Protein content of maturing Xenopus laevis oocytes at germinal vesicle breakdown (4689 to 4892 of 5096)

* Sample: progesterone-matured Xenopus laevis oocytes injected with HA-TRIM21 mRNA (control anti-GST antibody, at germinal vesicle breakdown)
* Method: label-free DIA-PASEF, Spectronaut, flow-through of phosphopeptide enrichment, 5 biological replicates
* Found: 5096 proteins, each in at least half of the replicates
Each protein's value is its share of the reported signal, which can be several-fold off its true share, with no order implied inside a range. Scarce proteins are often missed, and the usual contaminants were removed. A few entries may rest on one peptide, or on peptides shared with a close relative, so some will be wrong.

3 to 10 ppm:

| symbol | name |
| --- | --- |
| aad-a | Alpha-aspartyl dipeptidase |
| aagab.S | Alpha- and gamma-adaptin-binding protein p34 |
| abcf2.L | ATP binding cassette subfamily F member 2 L homeolog |
| acss3.L | Acyl-CoA synthetase short-chain family member 3, mitochondrial |
| adpgkl.L | ADP-dependent glucokinase isoform X1 |
| afdn.L | Afadin isoform X1 |
| arhgap35.S | Rho GTPase-activating protein 35 |
| aste1.L | Protein asteroid homolog 1 isoform X1 |
| atad2.S | ATPase family AAA domain-containing protein 2 |
| atp2c2.S | Calcium-transporting ATPase |
| b3glct.S | Beta-1,3-glucosyltransferase isoform X2 |
| bbs4.S | Bardet-Biedl syndrome 4 protein homolog |
| bdh1a.L | D-beta-hydroxybutyrate dehydrogenase, mitochondrial |
| bin1.L | Bridging integrator 1 L homeolog isoform X11 |
| bptf.L | Nucleosome-remodeling factor subunit BPTF isoform X2 |
| brd4-a | Bromodomain-containing protein 4A |
| c2h1orf116.L | Specifically androgen-regulated gene protein |
| c7h10orf88.L | ATPase PAAT isoform X1 |
| c9h8orf33.L | Uncharacterized protein c8orf33.L isoform X3 |
| camk2g.S | calcium/calmodulin-dependent protein kinase |
| ccnb1 | G2/mitotic-specific cyclin-B1 |
| cdc37l1.L | Hsp90 co-chaperone Cdc37-like 1 |
| cgnl1.L | Cingulin-like 1 L homeolog isoform X1 |
| cherp.S | Calcium homeostasis endoplasmic reticulum protein S homeolog isoform X1 |
| cluap1.L | Clusterin-associated protein 1 isoform X1 |
| cmss1 | Protein CMSS1 |
| cmtr1 | Cap-specific mRNA (nucleoside-2'-O-)-methyltransferase 1 |
| cnfn.4.L | Cornifelin homolog |
| cnn3.S | Calponin |
| cog7.L | Conserved oligomeric Golgi complex subunit 7 |
| creld2-b | Cysteine-rich with EGF-like domain protein 2-B |
| crybg1.L | Beta/gamma crystallin domain-containing protein 1 isoform X4 |
| cul3.L | Cullin-3-A isoform X2 |
| cycs-b | Cytochrome c, somatic B |
| dab2ip.L | Ras GTPase-activating protein nGAP isoform X4 |
| dazl-a/dazl-b | Deleted in azoospermia-like-A |
| dcp1b.S | 5'-(N(7)-methylguanosine 5'-triphospho)-[mRNA] hydrolase |
| dgkz.S | Diacylglycerol kinase |
| dnaaf5 | Dynein axonemal assembly factor 5 |
| dqx1.L | ATP-dependent RNA helicase DQX1 |
| dync1li2.L | Dynein light intermediate chain |
| ece1.L | Endothelin-converting enzyme 1 |
| egln1.S | hypoxia-inducible factor-proline dioxygenase |
| ehd3.S | EH domain-containing protein 3 |
| ep300.L | histone acetyltransferase |
| ercc3.L | General transcription and DNA repair factor IIH helicase subunit XPB |
| exoc8 | Exocyst complex component 8 |
| fam177a1.L | Protein FAM177A1 |
| fbxo22.L | F-box only protein 22 |
| fibp.L | Fibroblast growth factor (Acidic) intracellular binding protein L homeolog isoform X1 |
| fis1.S | Mitochondrial fission 1 protein |
| frmd8 | FERM domain-containing protein 8 |
| fubp3.L | Far upstream element-binding protein 3 |
| golga3.S | Golgin subfamily A member 3 |
| gtf2e1.2.L | General transcription factor IIE subunit 1 |
| gtf2e2 | General transcription factor IIE subunit 2 |
| haus6.L | HAUS augmin like complex subunit 6 L homeolog isoform X3 |
| hdgfl2.S | Hepatoma-derived growth factor-related protein 2 |
| hibadh.L | 3-hydroxyisobutyrate dehydrogenase |
| hnrnph3.S | Heterogeneous nuclear ribonucleoprotein H3 isoform X1 |
| hnrnpl.S | Heterogeneous nuclear ribonucleoprotein L |
| hsd17b12-b | Very-long-chain 3-oxoacyl-CoA reductase-B |
| hus1.L | Checkpoint protein |
| ilf2.L | Interleukin enhancer binding factor 2 L homeolog isoform X2 |
| impdh2.L | Inosine-5'-monophosphate dehydrogenase |
| incenp-a | Inner centromere protein A |
| irf2bpl-b | Interferon regulatory factor 2-binding protein-like B |
| itfg2.L | KICSTOR complex protein ITFG2 isoform X1 |
| kin.S | Kin17 DNA and RNA binding protein S homeolog isoform X1 |
| knop1.L | Lysine-rich nucleolar protein 1 isoform X2 |
| knstrn.S | LOC100158408 protein |
| krtcap2.L | Keratinocyte-associated protein 2 |
| l3mbtl3.S | L3MBTL3, histone methyl-lysine binding protein S homeolog isoform X1 |
| LOC108696800 | Uncharacterized protein LOC108696800 |
| LOC108697634 | Uncharacterized protein LOC108697634 isoform X4 |
| LOC108698945 | WD repeat-containing protein 62 |
| LOC108704332 | Uncharacterized protein LOC108704332 isoform X1 |
| LOC108707477 | AT-rich interactive domain-containing protein 1A |
| LOC108708438 | Gamma-tubulin complex component |
| LOC108715193 | Protein phosphatase 1 regulatory subunit |
| LOC108715206 | MOB kinase activator 2 isoform X4 |
| LOC108716910 | Elongin-A isoform X1 |
| LOC108718604 | Protein FAM91A1 isoform X2 |
| LOC108718674 | NADH dehydrogenase [ubiquinone] 1 beta subcomplex subunit 10 |
| LOC108719456 | DNA topoisomerase I |
| LOC121402241 | Histone H1A |
| lsm10.L | U7 snRNA-associated Sm-like protein LSm10 |
| malsu1.L | Mitochondrial assembly of ribosomal large subunit protein 1 |
| mapda.L | N6-Methyl-AMP deaminase-L |
| melk | Maternal embryonic leucine zipper kinase |
| metap2.L | Methionine aminopeptidase 2 |
| micall1.S | MICAL-like protein 1 |
| mov10l1.L | RNA helicase |
| mycbp2.L | RCR-type E3 ubiquitin transferase |
| ncln.S | Nicalin |
| nhlrc2.L | NHL repeat-containing protein 2 |
| nmd3 | 60S ribosomal export protein NMD3 |
| npepl1.L | Aminopeptidase like 1 L homeolog |
| nrbp1.S | Nuclear receptor-binding protein isoform X2 |
| nsg2.S | NSG2 protein |
| nsun6.L | NOP2/Sun RNA methyltransferase 6 L homeolog isoform X1 |
| nudt13.L | NAD(+) diphosphatase |
| numa1.S | Nuclear mitotic apparatus protein 1 S homeolog isoform X1 |
| nup133.S | Nuclear pore complex protein Nup133-like |
| obsl1.L | Obscurin-like protein 1 isoform X2 |
| oga.L | Protein O-GlcNAcase |
| osbpl2.L | Oxysterol-binding protein |
| pcf11.S | Pre-mRNA cleavage complex 2 protein Pcf11 isoform X1 |
| pdlim5.S | PDZ and LIM domain 5 S homeolog isoform X2 |
| pnpo.S | pyridoxal 5'-phosphate synthase |
| polr3g.L | Polymerase (RNA) III (DNA directed) polypeptide G (32kD) L homeolog isoform X1 |
| polr3h.L | DNA-directed RNA polymerase subunit |
| pop1.L | Ribonucleases P/MRP protein subunit POP1 isoform X1 |
| ppp1r21 | Protein phosphatase 1 regulatory subunit 21 |
| ppp1r9al.L | Neurabin-1 isoform X1 |
| prpf31 | U4/U6 small nuclear ribonucleoprotein Prp31 |
| prpf40a.S | Pre-mRNA-processing factor 40 homolog A |
| pspc1.L | Paraspeckle component 1 |
| ptprk.L | protein-tyrosine-phosphatase |
| purb-a | Transcriptional regulator protein Pur-beta-A |
| pus3.L | Pseudouridine synthase 3 L homeolog isoform X1 |
| pxn.S | Paxillin S homeolog isoform X1 |
| qprt.L | Nicotinate-nucleotide pyrophosphorylase [carboxylating] |
| rab11fip1.L | Rab11 family-interacting protein 1 |
| rab11fip1.S | Rab11 family-interacting protein 1 |
| rab11fip5.L | Rab11 family-interacting protein 5 |
| rars2 | Probable arginine--tRNA ligase, mitochondrial |
| rbm25.S | RNA-binding protein 25 |
| rbm28.L | RNA-binding protein 28 |
| rbm45.L | RNA-binding protein 45 isoform X1 |
| retreg3.S | Reticulophagy regulator 3 |
| rmc1.L | Uncharacterized protein LOC100137621 isoform X1 |
| rngtt.S | mRNA-capping enzyme |
| scaf11.L | protein SCAF11 isoform X1 |
| scamp1.L | Secretory carrier-associated membrane protein |
| scoc.S | Short coiled-coil protein |
| sec16a.L | Protein transport protein sec16 |
| sept8-a | Septin-8-A |
| septin11.L | Septin |
| septin7.S | Septin |
| setx.L | Probable helicase senataxin isoform X1 |
| sgpl1.L | sphinganine-1-phosphate aldolase |
| shcbp1-a | SHC SH2 domain-binding protein 1 homolog A |
| slain2l.L | SLAIN motif-containing protein-like |
| slc36a1.S | Proton-coupled amino acid transporter 1 |
| smarcc1.S | SWI/SNF complex subunit SMARCC1-like isoform X1 |
| smg1.S | non-specific serine/threonine protein kinase |
| snapc5.S | SNAPC5 protein |
| stambp.S | STAM binding protein S homeolog |
| stk11 | Serine/threonine-protein kinase stk11 |
| supt6h.L | Transcription elongation factor spt6 |
| taf6 | Transcription initiation factor TFIID subunit 6 |
| tdrp | Testis development-related protein |
| tgs1.L | Trimethylguanosine synthase |
| thoc7 | THO complex subunit 7 homolog |
| tma16 | Translation machinery-associated protein 16 |
| tmem256.L | Transmembrane protein 256 homolog |
| tnrc6b.L | Trinucleotide repeat-containing gene 6B protein isoform X7 |
| tollip-a | Toll-interacting protein A |
| top1.2.S | DNA topoisomerase I |
| traf3ip1.S | TRAF3-interacting protein 1 isoform X1 |
| tsen15.S | tRNA-splicing endonuclease subunit Sen15 |
| tspan6.S | Tetraspanin |
| ttc19.S | Tetratricopeptide repeat protein 19, mitochondrial isoform X1 |
| ube2a.L | Ubiquitin conjugating enzyme E2 A L homeolog isoform X1 |
| uprt.L | Uracil phosphoribosyltransferase homolog |
| vav2.S | Vav guanine nucleotide exchange factor 2 S homeolog isoform X3 |
| vcpkmt.L | Protein-lysine methyltransferase METTL21D |
| vdac1.L | Voltage-dependent anion-selective channel protein 1 |
| wdr44 | WD repeat-containing protein 44 |
| XB5731801.S | Late histone H2B.2.2 |
| XELAEV_18004195mg | EF-hand domain-containing protein |
| XELAEV_18005098mg | Wolframin |
| XELAEV_18005270mg | OCIA domain-containing protein |
| XELAEV_18005378mg | RWD domain-containing protein |
| XELAEV_18006916mg | Vacuolar protein sorting-associated protein 13A |
| XELAEV_18007854mg | BRCA1-associated protein |
| XELAEV_18008317mg | proton-translocating NAD(P)(+) transhydrogenase |
| XELAEV_18012051mg | Eyes absent homolog |
| XELAEV_18012683mg | TATA-binding protein-associated factor 2N |
| XELAEV_18013200mg | Exosome complex exonuclease RRP44 |
| XELAEV_18015091mg | YTH domain-containing family protein |
| XELAEV_18015121mg | J domain-containing protein |
| XELAEV_18017124mg | SH2 domain-containing protein |
| XELAEV_18018749mg | Importin N-terminal domain-containing protein |
| XELAEV_18023178mg | Origin recognition complex subunit 1 |
| XELAEV_18024204mg | Metastasis-associated protein MTA2 |
| XELAEV_18024417mg | Suppressor of forked domain-containing protein |
| XELAEV_18024636mg | EF-hand domain-containing protein |
| XELAEV_18024784mg | FAM192A/Fyv6 N-terminal domain-containing protein |
| XELAEV_18028412mg | Transmembrane protein 214-B |
| XELAEV_18029270mg | Ribosome production factor 2 homolog |
| XELAEV_18031625mg | Uncharacterized protein |
| XELAEV_18032980mg | Paraoxonase |
| XELAEV_18033539mg | Enoyl reductase (ER) domain-containing protein |
| XELAEV_18034239mg | Caspase-7 |
| XELAEV_18037827mg | Uncharacterized protein |
| XELAEV_18037898mg | Small ribosomal subunit protein uS4 |
| XELAEV_18040966mg | Junctional adhesion molecule A |
| XELAEV_18044902mg | Cytochrome P450 20A1 |
| XELAEV_18046788mg | protein-ribulosamine 3-kinase |
| zc3h14 | Zinc finger CCCH domain-containing protein 14 |
| zfp91.L | E3 ubiquitin-protein ligase ZFP91 isoform X3 |
| znf318.S | Zinc finger protein 318 isoform X1 |